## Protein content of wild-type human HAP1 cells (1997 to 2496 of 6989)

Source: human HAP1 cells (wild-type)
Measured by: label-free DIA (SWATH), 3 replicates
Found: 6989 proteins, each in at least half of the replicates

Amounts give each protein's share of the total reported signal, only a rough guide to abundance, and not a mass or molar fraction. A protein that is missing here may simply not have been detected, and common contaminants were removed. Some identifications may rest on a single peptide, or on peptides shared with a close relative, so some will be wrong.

| gene | share (ppm) | seen in |
| --- | --- | --- |
| AGFG1 | 78 | 3/3 |
| ZC3H18 | 78 | 3/3 |
| KAT2A | 78 | 3/3 |
| RNF2 | 78 | 3/3 |
| FAU | 77 | 3/3 |
| EFL1 | 77 | 3/3 |
| PIK3C2A | 77 | 3/3 |
| MRPS34 | 77 | 3/3 |
| MYEF2 | 77 | 3/3 |
| SUGP2 | 77 | 3/3 |
| DDX52 | 77 | 3/3 |
| SCAMP2 | 77 | 3/3 |
| NFYB | 77 | 3/3 |
| HDHD5 | 77 | 3/3 |
| RFT1 | 77 | 3/3 |
| NTPCR | 77 | 3/3 |
| PTPN11 | 77 | 3/3 |
| GCLC | 77 | 3/3 |
| KIF23 | 77 | 3/3 |
| UTP6 | 77 | 3/3 |
| CERS2 | 77 | 3/3 |
| NIT1 | 77 | 3/3 |
| PTBP3 | 77 | 3/3 |
| FANCD2 | 77 | 3/3 |
| NOL11 | 77 | 3/3 |
| SLC25A24 | 77 | 3/3 |
| TUBAL3 | 77 | 3/3 |
| DCTN6 | 77 | 3/3 |
| ZNF177 | 77 | 3/3 |
| DRG2 | 76 | 3/3 |
| NLRP5 | 76 | 3/3 |
| SLC4A1AP | 76 | 3/3 |
| GNE | 76 | 3/3 |
| ARHGAP18 | 76 | 3/3 |
| GIGYF2 | 76 | 3/3 |
| TBCC | 76 | 3/3 |
| COPS7A | 76 | 3/3 |
| SAFB2 | 76 | 3/3 |
| DHX37 | 76 | 3/3 |
| ABCB7 | 76 | 3/3 |
| QRICH1 | 76 | 3/3 |
| NUP153 | 76 | 3/3 |
| NFU1 | 76 | 3/3 |
| ARL1 | 76 | 3/3 |
| ZFR | 75 | 3/3 |
| FTO | 75 | 3/3 |
| STUB1 | 75 | 3/3 |
| THEM6 | 75 | 3/3 |
| BUB1 | 75 | 3/3 |
| PPP4R3A | 75 | 3/3 |
| PRTFDC1 | 75 | 3/3 |
| EPB41L3 | 75 | 3/3 |
| MAP4K5 | 75 | 3/3 |
| HGS | 75 | 3/3 |
| PITHD1 | 75 | 3/3 |
| STAT1 | 75 | 3/3 |
| GBE1 | 75 | 3/3 |
| MFF | 75 | 3/3 |
| EXOSC6 | 75 | 3/3 |
| GINS2 | 75 | 3/3 |
| PRC1 | 75 | 3/3 |
| TRUB1 | 75 | 3/3 |
| POLD2 | 75 | 3/3 |
| SPAG5 | 75 | 3/3 |
| ZNF326 | 75 | 3/3 |
| MRPL18 | 75 | 3/3 |
| MRPL38 | 75 | 3/3 |
| TTC1 | 75 | 3/3 |
| SLC29A1 | 75 | 3/3 |
| STAT3 | 74 | 3/3 |
| NUP188 | 74 | 3/3 |
| HEXB | 74 | 3/3 |
| NECAP2 | 74 | 3/3 |
| YTHDC2 | 74 | 3/3 |
| SYNGR2 | 74 | 3/3 |
| DHRS7 | 74 | 3/3 |
| RFTN1 | 74 | 3/3 |
| PDHX | 74 | 3/3 |
| WASL | 74 | 3/3 |
| LIMA1 | 74 | 3/3 |
| PEX5 | 74 | 3/3 |
| RAB3B | 74 | 3/3 |
| ARID3B | 74 | 3/3 |
| MRPL13 | 74 | 3/3 |
| FIP1L1 | 74 | 3/3 |
| EMC8 | 74 | 3/3 |
| ACADVL | 74 | 3/3 |
| RPRD2 | 74 | 3/3 |
| DPYS | 74 | 3/3 |
| ASH2L | 74 | 3/3 |
| CAMK2D | 74 | 3/3 |
| PREPL | 74 | 3/3 |
| MVD | 74 | 3/3 |
| DDX49 | 74 | 3/3 |
| POLR2H | 74 | 3/3 |
| IFT27 | 74 | 3/3 |
| SBNO1 | 74 | 3/3 |
| AARSD1 | 73 | 3/3 |
| COA3 | 73 | 3/3 |
| NDUFS8 | 73 | 3/3 |
| TRIP12 | 73 | 3/3 |
| ARHGAP1 | 73 | 3/3 |
| TTC4 | 73 | 3/3 |
| RABEP1 | 73 | 3/3 |
| CDK9 | 73 | 3/3 |
| EML4 | 73 | 3/3 |
| TPP2 | 73 | 3/3 |
| HSDL1 | 73 | 3/3 |
| TWNK | 73 | 3/3 |
| SIGMAR1 | 73 | 3/3 |
| CDK5 | 73 | 3/3 |
| CLASP1 | 73 | 3/3 |
| TEX10 | 73 | 3/3 |
| OGFR | 73 | 3/3 |
| CTBP1 | 73 | 3/3 |
| AASS | 73 | 3/3 |
| PLCG1 | 73 | 3/3 |
| ARIH1 | 73 | 3/3 |
| PTPN9 | 73 | 3/3 |
| TRAPPC1 | 73 | 3/3 |
| MSI1 | 72 | 3/3 |
| ARPC5L | 72 | 3/3 |
| ATP13A1 | 72 | 3/3 |
| RGPD3 | 72 | 3/3 |
| PPP2R1B | 72 | 3/3 |
| METTL16 | 72 | 3/3 |
| ZC3H7A | 72 | 3/3 |
| VPS13C | 72 | 3/3 |
| SMCHD1 | 72 | 3/3 |
| TJP1 | 72 | 3/3 |
| UNC45A | 72 | 3/3 |
| MYO1B | 72 | 3/3 |
| ORC2 | 72 | 3/3 |
| TPD52 | 72 | 3/3 |
| CPT1A | 72 | 3/3 |
| THUMPD3 | 72 | 3/3 |
| MAGED1 | 72 | 3/3 |
| PLAAT3 | 72 | 3/3 |
| SEPTIN5 | 72 | 3/3 |
| MRPL3 | 72 | 3/3 |
| POLR1B | 72 | 3/3 |
| CDK5RAP3 | 71 | 3/3 |
| VPS16 | 71 | 3/3 |
| RPP30 | 71 | 3/3 |
| ALDH3A2 | 71 | 3/3 |
| PALS2 | 71 | 3/3 |
| ELAC2 | 71 | 3/3 |
| GUF1 | 71 | 3/3 |
| CHAF1A | 71 | 3/3 |
| ERCC6L | 71 | 3/3 |
| DCAF13 | 71 | 3/3 |
| MYO1E | 71 | 3/3 |
| M6PR | 71 | 3/3 |
| CA8 | 71 | 3/3 |
| UBTF | 71 | 3/3 |
| POGZ | 71 | 3/3 |
| PLRG1 | 71 | 3/3 |
| FNTB | 71 | 3/3 |
| TXLNG | 71 | 3/3 |
| DNPH1 | 71 | 3/3 |
| GTF3C3 | 71 | 3/3 |
| NIPSNAP1 | 71 | 3/3 |
| ACOT9 | 71 | 3/3 |
| BMS1 | 71 | 3/3 |
| DCPS | 71 | 3/3 |
| ADPGK | 71 | 3/3 |
| PEX14 | 70 | 3/3 |
| SLC39A14 | 70 | 3/3 |
| SAP30BP | 70 | 3/3 |
| RMDN1 | 70 | 3/3 |
| GEMIN4 | 70 | 3/3 |
| SDAD1 | 70 | 3/3 |
| SCRIB | 70 | 3/3 |
| SRPK1 | 70 | 3/3 |
| WASF2 | 70 | 3/3 |
| DNAJC11 | 70 | 3/3 |
| NFKB2 | 70 | 3/3 |
| UBE2H | 70 | 3/3 |
| UBE2R2 | 70 | 3/3 |
| WDR3 | 70 | 3/3 |
| UFL1 | 70 | 3/3 |
| SIN3A | 70 | 3/3 |
| UBAC2 | 70 | 3/3 |
| STX7 | 70 | 3/3 |
| GSN | 70 | 3/3 |
| KDM1B | 70 | 3/3 |
| RRAGC | 70 | 3/3 |
| NIF3L1 | 70 | 3/3 |
| DESI1 | 69 | 3/3 |
| SLC25A20 | 69 | 3/3 |
| SLC25A10 | 69 | 3/3 |
| LSR | 69 | 3/3 |
| TBRG4 | 69 | 3/3 |
| TRMT2A | 69 | 3/3 |
| SPC24 | 69 | 3/3 |
| PCK2 | 69 | 3/3 |
| RRAGA | 69 | 3/3 |
| CDK12 | 69 | 3/3 |
| IMP4 | 69 | 3/3 |
| POLA2 | 69 | 3/3 |
| CUL1 | 69 | 3/3 |
| FKBP5 | 69 | 3/3 |
| CBX3 | 69 | 3/3 |
| TUBB4A | 69 | 3/3 |
| CDC34 | 69 | 3/3 |
| DDX41 | 69 | 3/3 |
| LSM6 | 69 | 3/3 |
| PUM1 | 68 | 3/3 |
| ELP1 | 68 | 3/3 |
| ARHGAP17 | 68 | 3/3 |
| RAB3GAP2 | 68 | 3/3 |
| NUDT3 | 68 | 3/3 |
| PAM16 | 68 | 3/3 |
| RTCA | 68 | 3/3 |
| GTF3C1 | 68 | 3/3 |
| CWF19L2 | 68 | 3/3 |
| TP53BP1 | 68 | 3/3 |
| JAGN1 | 68 | 3/3 |
| LDAH | 68 | 3/3 |
| MRPL24 | 68 | 3/3 |
| DOHH | 68 | 3/3 |
| PELO | 68 | 3/3 |
| CRK | 68 | 3/3 |
| TBL3 | 68 | 3/3 |
| LARS2 | 68 | 3/3 |
| GPN1 | 68 | 3/3 |
| MRPL4 | 68 | 3/3 |
| CHAF1B | 68 | 3/3 |
| NOSIP | 68 | 3/3 |
| NCBP2 | 68 | 3/3 |
| ACSL4 | 68 | 3/3 |
| WRNIP1 | 68 | 3/3 |
| XAB2 | 68 | 3/3 |
| PPP4R1 | 68 | 3/3 |
| ELOB | 67 | 3/3 |
| SIRT1 | 67 | 3/3 |
| ADPRS | 67 | 3/3 |
| NCOR2 | 67 | 3/3 |
| MRPL21 | 67 | 3/3 |
| ZFYVE9 | 67 | 3/3 |
| FKBP8 | 67 | 3/3 |
| PCNP | 67 | 3/3 |
| RTL8A | 67 | 3/3 |
| HMMR | 67 | 3/3 |
| ADD2 | 67 | 3/3 |
| RBM28 | 67 | 3/3 |
| FUNDC2 | 67 | 3/3 |
| MEX3A | 67 | 3/3 |
| HMOX2 | 67 | 3/3 |
| VTA1 | 67 | 3/3 |
| YY1 | 67 | 3/3 |
| NSMCE3 | 67 | 3/3 |
| NARS2 | 67 | 3/3 |
| ANKRD17 | 67 | 3/3 |
| AIDA | 67 | 3/3 |
| PARVB | 67 | 3/3 |
| AS3MT | 67 | 3/3 |
| FADS1 | 67 | 3/3 |
| ERLIN1 | 67 | 3/3 |
| SLK | 66 | 3/3 |
| FAIM | 66 | 3/3 |
| MRPS5 | 66 | 3/3 |
| SDC1 | 66 | 3/3 |
| TRAPPC4 | 66 | 3/3 |
| PWP1 | 66 | 3/3 |
| MMS19 | 66 | 3/3 |
| MTA3 | 66 | 3/3 |
| CARS2 | 66 | 3/3 |
| ZBTB10 | 66 | 3/3 |
| EXOSC1 | 66 | 3/3 |
| SEC16A | 66 | 3/3 |
| SCFD1 | 66 | 3/3 |
| GALNT2 | 66 | 3/3 |
| RBX1 | 66 | 3/3 |
| ABHD14B | 66 | 3/3 |
| CCNA2 | 66 | 3/3 |
| PDCL | 66 | 3/3 |
| PAPSS2 | 66 | 3/3 |
| TK1 | 66 | 3/3 |
| PEF1 | 66 | 3/3 |
| FN3K | 66 | 3/3 |
| BRAT1 | 66 | 3/3 |
| DNAJC2 | 66 | 3/3 |
| NOP9 | 66 | 3/3 |
| MYD88 | 66 | 3/3 |
| TP53 | 66 | 3/3 |
| ELOVL5 | 65 | 3/3 |
| MTX2 | 65 | 3/3 |
| NIT2 | 65 | 3/3 |
| HABP2 | 65 | 3/3 |
| GMPPA | 65 | 3/3 |
| MRPL39 | 65 | 3/3 |
| CUL4A | 65 | 3/3 |
| TARS2 | 65 | 3/3 |
| ARMC1 | 65 | 3/3 |
| CCN1 | 65 | 3/3 |
| POMP | 65 | 3/3 |
| MLH1 | 65 | 3/3 |
| FHAD1 | 65 | 3/3 |
| CDH6 | 65 | 3/3 |
| FAR1 | 65 | 3/3 |
| SLC7A1 | 65 | 3/3 |
| PRKAG1 | 65 | 3/3 |
| NME4 | 65 | 3/3 |
| ATP1B1 | 65 | 3/3 |
| PDXDC1 | 65 | 3/3 |
| ARL8A | 65 | 2/3 |
| MRPL37 | 65 | 3/3 |
| ANAPC7 | 65 | 3/3 |
| GALK2 | 65 | 3/3 |
| SRSF9 | 65 | 3/3 |
| MARK2 | 65 | 3/3 |
| WDR48 | 65 | 3/3 |
| TEAD1 | 65 | 3/3 |
| CSRP1 | 65 | 3/3 |
| UGGT1 | 65 | 3/3 |
| NSA2 | 65 | 3/3 |
| IPO11 | 65 | 3/3 |
| CRTAP | 65 | 3/3 |
| ACAA1 | 65 | 3/3 |
| ATP6V1C1 | 64 | 3/3 |
| GSTM3 | 64 | 3/3 |
| ARF6 | 64 | 3/3 |
| NUBP2 | 64 | 3/3 |
| ELP2 | 64 | 3/3 |
| ANK3 | 64 | 3/3 |
| CNOT7 | 64 | 3/3 |
| EPN1 | 64 | 3/3 |
| NGDN | 64 | 3/3 |
| CEP170 | 64 | 3/3 |
| PRMT3 | 64 | 3/3 |
| DCP1A | 64 | 3/3 |
| BAG4 | 64 | 3/3 |
| RHOG | 64 | 3/3 |
| TBL1XR1 | 64 | 3/3 |
| GTPBP1 | 64 | 3/3 |
| MBD3 | 64 | 3/3 |
| METAP2 | 64 | 3/3 |
| KIFC1 | 64 | 3/3 |
| TRIM47 | 64 | 3/3 |
| APBA1 | 64 | 3/3 |
| SNX27 | 64 | 3/3 |
| COASY | 64 | 3/3 |
| SNW1 | 64 | 3/3 |
| SPR | 64 | 3/3 |
| EPB41 | 63 | 3/3 |
| RMND5A | 63 | 3/3 |
| GYS1 | 63 | 3/3 |
| DLG1 | 63 | 3/3 |
| SNX17 | 63 | 3/3 |
| RPS6KA4 | 63 | 3/3 |
| MCU | 63 | 3/3 |
| ERI3 | 63 | 3/3 |
| APOO | 63 | 3/3 |
| PRKCI | 63 | 3/3 |
| NDUFB5 | 63 | 3/3 |
| PM20D2 | 63 | 3/3 |
| EPS15L1 | 63 | 3/3 |
| OSGEP | 63 | 3/3 |
| UBR7 | 63 | 3/3 |
| SEPTIN10 | 63 | 3/3 |
| MINPP1 | 63 | 3/3 |
| COX7A2L | 63 | 3/3 |
| ZC3H11A | 63 | 3/3 |
| SDF2L1 | 63 | 3/3 |
| AQR | 63 | 3/3 |
| MDN1 | 63 | 3/3 |
| TLE3 | 63 | 3/3 |
| GOLPH3 | 63 | 3/3 |
| HCCS | 63 | 3/3 |
| SRBD1 | 63 | 3/3 |
| ARHGEF1 | 63 | 3/3 |
| RCOR1 | 63 | 3/3 |
| LACTB2 | 62 | 3/3 |
| TAX1BP3 | 62 | 3/3 |
| CLPB | 62 | 3/3 |
| PICALM | 62 | 3/3 |
| NUBP1 | 62 | 3/3 |
| CD55 | 62 | 3/3 |
| RBM12B | 62 | 3/3 |
| TNPO2 | 62 | 3/3 |
| YIPF4 | 62 | 3/3 |
| CAV1 | 62 | 3/3 |
| ZNF638 | 62 | 3/3 |
| PREB | 62 | 3/3 |
| PCYT1A | 62 | 3/3 |
| MIPEP | 62 | 3/3 |
| LSM14B | 62 | 3/3 |
| TSG101 | 62 | 3/3 |
| MMUT | 62 | 3/3 |
| ACSL1 | 62 | 3/3 |
| RBM5 | 62 | 3/3 |
| EMC2 | 62 | 3/3 |
| BAZ2A | 62 | 3/3 |
| NUDT16 | 62 | 3/3 |
| OBI1 | 62 | 3/3 |
| PTDSS2 | 61 | 3/3 |
| BRD4 | 61 | 3/3 |
| GTF2E2 | 61 | 3/3 |
| ALG8 | 61 | 3/3 |
| MXRA7 | 61 | 3/3 |
| GNL1 | 61 | 3/3 |
| GBP6 | 61 | 3/3 |
| ADNP | 61 | 3/3 |
| NOL9 | 61 | 3/3 |
| GLA | 61 | 3/3 |
| PITPNA | 61 | 3/3 |
| GTF3C5 | 61 | 3/3 |
| CLCC1 | 61 | 3/3 |
| TACO1 | 61 | 3/3 |
| TSPO | 61 | 3/3 |
| MTX1 | 61 | 3/3 |
| UBXN1 | 61 | 3/3 |
| FAM210A | 61 | 3/3 |
| RAB4A | 61 | 3/3 |
| HELLS | 61 | 3/3 |
| FANCG | 61 | 3/3 |
| ELP3 | 61 | 3/3 |
| POP7 | 61 | 3/3 |
| GINS1 | 61 | 3/3 |
| POLR1A | 61 | 3/3 |
| UBR1 | 61 | 3/3 |
| MPV17L2 | 61 | 3/3 |
| ATP6V0A1 | 61 | 3/3 |
| RIDA | 61 | 3/3 |
| RNASEH2A | 61 | 3/3 |
| AKR1E2 | 61 | 3/3 |
| PRKRA | 60 | 3/3 |
| DCTN4 | 60 | 3/3 |
| MSMO1 | 60 | 3/3 |
| DCUN1D1 | 60 | 3/3 |
| LIG3 | 60 | 3/3 |
| CHMP1A | 60 | 3/3 |
| TBC1D15 | 60 | 3/3 |
| EPS15 | 60 | 3/3 |
| TRIM24 | 60 | 3/3 |
| STK39 | 60 | 3/3 |
| OVCA2 | 60 | 3/3 |
| ABHD10 | 60 | 3/3 |
| GBF1 | 60 | 3/3 |
| RTF1 | 60 | 3/3 |
| SMNDC1 | 60 | 3/3 |
| ERGIC1 | 60 | 3/3 |
| PTMA | 60 | 3/3 |
| KIF5C | 60 | 3/3 |
| COL6A1 | 60 | 3/3 |
| LEO1 | 60 | 3/3 |
| DHPS | 60 | 3/3 |
| SDCBP | 60 | 3/3 |
| RPRD1A | 60 | 3/3 |
| SMPD4 | 60 | 3/3 |
| DNAJC3 | 59 | 3/3 |
| TRIM9 | 59 | 3/3 |
| MRPL44 | 59 | 3/3 |
| LUC7L | 59 | 3/3 |
| ARAF | 59 | 3/3 |
| MRPS25 | 59 | 3/3 |
| LIFR | 59 | 3/3 |
| WASHC5 | 59 | 3/3 |
| FBXO2 | 59 | 3/3 |
| CSTB | 59 | 3/3 |
| NSL1 | 59 | 3/3 |
| RANBP1 | 59 | 3/3 |
| NEDD4L | 59 | 3/3 |
| SCAF1 | 59 | 3/3 |
| OSBPL11 | 59 | 3/3 |
| MOB4 | 59 | 3/3 |
| UTP20 | 59 | 3/3 |
| CASP7 | 59 | 3/3 |
| STOML3 | 59 | 3/3 |
| SMN1 | 59 | 3/3 |
| CCNB2 | 59 | 3/3 |
| SKIC3 | 59 | 3/3 |
| TSNAX | 59 | 3/3 |
| PHKG2 | 58 | 3/3 |
| SLFN11 | 58 | 3/3 |
| CYRIB | 58 | 3/3 |
| AAGAB | 58 | 3/3 |
| PLCD1 | 58 | 3/3 |
| DSTYK | 58 | 3/3 |
| INTS11 | 58 | 3/3 |
| TMX2 | 58 | 3/3 |
| TFIP11 | 58 | 3/3 |
| SH3GLB1 | 58 | 3/3 |
| TGS1 | 58 | 3/3 |
| BCAM | 58 | 3/3 |
| NUDT1 | 58 | 3/3 |
| RPF1 | 58 | 3/3 |
| URB1 | 58 | 3/3 |
| ZMYM3 | 58 | 3/3 |
| P3H4 | 58 | 3/3 |
| AGPAT1 | 58 | 3/3 |
| DDX51 | 58 | 3/3 |
| PPP1R10 | 58 | 3/3 |
| CIAO2A | 58 | 3/3 |
| UBE2Z | 58 | 3/3 |
| OBSL1 | 58 | 3/3 |
| TNKS | 58 | 3/3 |
| GNAI1 | 58 | 3/3 |
| RAB13 | 57 | 3/3 |